fabp3 (Fatty acid-binding protein 3, muscle and heart) in Danio rerio [Q8UVG7]

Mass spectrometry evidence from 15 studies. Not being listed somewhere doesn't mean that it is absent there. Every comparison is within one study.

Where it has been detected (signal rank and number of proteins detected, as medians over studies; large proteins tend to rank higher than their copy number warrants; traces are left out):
PAC2 cells: #18 of 6400 (1 study)
ventricle: #34 of 5000 (1 study)
heart: #78 of 1200 (1 study)
heart ventricle: #48 of 440 (1 study)
larval trunk: #180 of 5700 (1 study)
endothelial cells: #110 of 2000 (1 study)
atrium: #180 of 5300 (1 study)
liver: #70 of 700 (1 study)
embryo: #190 of 2700 (2 studies, 150 to 240)
testis: #200 of 1100 (1 study)
eye: #480 of 2700 (1 study)
medulla oblongata: #240 of 580 (1 study)
tectum and habenula: #260 of 720 (1 study)
heart atrium: #330 of 830 (1 study)
telencephalon: #350 of 700 (1 study)
sperm: #950 of 4700 (1 study)
larva: #1600 of 3700 (2 studies, 750 to 2500)

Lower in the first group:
deyolked whole zebrafish larvae | eif2b3 knockout vs wild type | 1.3-fold (n=3)
zebrafish PAC2 embryonic cell line cultured cells | day 28 (late stationary phase) vs day 4 (early exponential phase) | 2.3-fold (n=3)